## Aminomalonic acid

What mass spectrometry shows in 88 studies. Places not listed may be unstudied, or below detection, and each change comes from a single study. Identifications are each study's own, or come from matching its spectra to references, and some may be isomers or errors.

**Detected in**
• blood plasma (Homo sapiens) | 12 studies
• liver (Mus musculus) | 8 studies
• blood serum (Mus musculus) | 8 studies
• blood serum (Homo sapiens) | 6 studies
• blood plasma (Mus musculus) | 4 studies
• skeletal muscle (Mus musculus) | 3 studies
• heart (Mus musculus) | 3 studies
• cultured cells (Escherichia coli) | 2 studies
• kidney (Mus musculus) | 2 studies
• bone marrow-derived macrophages (Mus musculus) | 2 studies
• feces (Mus musculus with Clostridium sporogenes) | 2 studies
• liver (Rattus norvegicus) | 2 studies
• inflorescence (Arabidopsis thaliana) | 1 study
• leaf (Arabidopsis thaliana) | 1 study
• root (Arabidopsis thaliana) | 1 study
• cultured cells (Auxenochlorella protothecoides) | 1 study
• cultured cells (Beauveria bassiana) | 1 study
• blood serum (Bos indicus) | 1 study
• skeletal muscle (Bos taurus) | 1 study
• blood plasma (Bos taurus) | 1 study
• uterine fluid (Bos taurus) | 1 study
• duodenum (Canis lupus familiaris) | 1 study
• ileum (Canis lupus familiaris) | 1 study
• biceps femoris muscle (Canis lupus familiaris) | 1 study
• long digital extensor muscle (Canis lupus familiaris) | 1 study
• mother bulb (Corydalis yanhusuo) | 1 study
• son bulb (Corydalis yanhusuo) | 1 study
• whole body (Drosophila melanogaster) | 1 study
• head (Drosophila melanogaster) | 1 study
• larva (Duponchelia fovealis) | 1 study
• larva (Duponchelia fovealis with Beauveria bassiana) | 1 study
• fruit (Eriobotrya japonica) | 1 study
• feces (Felis catus) | 1 study
• breast (Homo sapiens) | 1 study
• MDA-MB-468 cells (Homo sapiens) | 1 study
• cerebrospinal fluid (Homo sapiens) | 1 study
• saliva (Homo sapiens) | 1 study
• urine (Homo sapiens) | 1 study
• PC-3 cells (Homo sapiens) | 1 study
• K562 cells (Homo sapiens) | 1 study
• liver (Homo sapiens) | 1 study
• MDA-MB-231 cells (Homo sapiens) | 1 study
• feces (Homo sapiens) | 1 study
• rectal tumor (Homo sapiens) | 1 study
• HEK293 cells (Homo sapiens) | 1 study
• red blood cells (Homo sapiens) | 1 study
• red blood cells (Homo sapiens with Babesia divergens) | 1 study
• embryo (Hordeum vulgare) | 1 study
• liver (Macaca fascicularis) | 1 study
• hepatic portal vein serum (Macaca fascicularis) | 1 study
• brain (Mesocricetus auratus) | 1 study
• juvenile (Metacarcinus magister) | 1 study
• blood plasma (Mirounga angustirostris) | 1 study
• lung (Mus musculus) | 1 study
• gastrocnemius muscle (Mus musculus) | 1 study
• quadriceps muscle (Mus musculus) | 1 study
• soleus muscle (Mus musculus) | 1 study
• blood serum (Mus musculus with Pseudomonas aeruginosa) | 1 study
• cecal contents (Mus musculus with Clostridium sporogenes) | 1 study
• urine (Mus musculus) | 1 study
• cecal contents (Mus musculus with Bacteroides thetaiotaomicron with Clostridium sporogenes with Escherichia coli) | 1 study
• cecal contents (Mus musculus with Bacteroides thetaiotaomicron with Clostridium sporogenes with Escherichia coli with Clostridioides difficile) | 1 study
• urine (Mus musculus with Anaerostipes sp.) | 1 study
• urine (Mus musculus with Citrobacter portucalensis) | 1 study
• cecal contents (Mus musculus with Bacteroides thetaiotaomicron) | 1 study
• feces (Mus musculus with Bacteroides thetaiotaomicron) | 1 study
• brain (Mus musculus) | 1 study
• fruit (Prunus armeniaca) | 1 study
• brain (Rattus norvegicus) | 1 study
• blood plasma (Rattus norvegicus) | 1 study
• duodenum (Rattus norvegicus) | 1 study
• ileum (Rattus norvegicus) | 1 study
• placenta (Rattus norvegicus) | 1 study
• heart (Rattus norvegicus) | 1 study
• blood serum (Rattus norvegicus) | 1 study
• esophageal epithelium (Rattus norvegicus) | 1 study
• cultured cells (Saccharomyces cerevisiae) | 1 study
• cultured cells (Salmonella enterica) | 1 study
• feces (Sus scrofa) | 1 study
• feces (Sus scrofa with Escherichia coli) | 1 study
• seed (Vigna unguiculata) | 1 study
• feces (microbial community with Canis lupus familiaris) | 1 study

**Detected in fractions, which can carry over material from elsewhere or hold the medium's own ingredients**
• HL-1 cells, culture medium (Mus musculus) | 2 studies
• cultured cells, culture medium (Escherichia coli) | 1 study
• erythrocyte culture medium, culture medium (Homo sapiens) | 1 study
• erythrocyte culture medium, culture medium (Homo sapiens with Babesia divergens) | 1 study
• C2C12 myotubes, culture medium (Mus musculus) | 1 study

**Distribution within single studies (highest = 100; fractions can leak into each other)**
• Canis lupus familiaris: duodenum 100, ileum 48, colon 2, rectum 2

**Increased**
• Bacteroides thetaiotaomicron mono-colonization vs germ-free, in cecal contents of adult male Swiss Webster mice: 40-fold (n=4)
• ridA Rid2 Rid7 triple knockout vs wild type, in Salmonella enterica cells grown in M9 minimal medium: 2.3-fold (n=6)
• Bacteroides thetaiotaomicron mono-colonization vs germ-free, in feces of adult male Swiss Webster mice: 49-fold (n=4)
• Clostridium sporogenes mono-colonization vs germ-free, in feces of adult male Swiss Webster mice: 7.3-fold (n=4)
• MuRF1 shRNA vs scrambled shRNA, after 6 h stretch, in culture medium of HL-1 atrial cardiomyocyte cells transduced with MuRF1 shRNA adenovirus vs culture medium of HL-1 atrial cardiomyocyte cells transduced with scrambled shRNA adenovirus: 2-fold (n=6)
• human amylin transgenic (HIP) vs wild type, in liver of 1-year-old rats: 1.7-fold (n=10)
• 35 °C vs 25 °C germination, both dark and 80% water, in seeds of cowpea (Vigna unguiculata): 6-fold (n=3)

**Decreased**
• necrotizing soft-tissue infection vs non-infected controls, in human EDTA blood plasma: 1.9-fold (n=24)
• trauma patients vs healthy volunteers, in serum from adult volunteers vs serum from healthy adult volunteers: 2.3-fold (n=6)
• surviving consortium-inoculated vs control caterpillars, in whole third instar Duponchelia fovealis caterpillars: 9.4-fold (n=3)
• maturity period vs expansion period, in mother bulbs of field-grown Corydalis yanhusuo: 2.7-fold (n=3)
• cows with metritis vs matched cows without metritis, on the day of metritis diagnosis, in uterine fluid of Holstein dairy cows: 2.9-fold (n=52)

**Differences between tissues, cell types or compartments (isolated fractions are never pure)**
• colon vs ileum, in intestinal contents of healthy adult dogs: 8.7-fold lower (n=6)
• ileum vs duodenum, in intestinal contents of healthy adult dogs: 2.5-fold lower (n=6)
• son bulb vs mother bulb, expansion period, in Corydalis yanhusuo: 1.9-fold lower (n=3)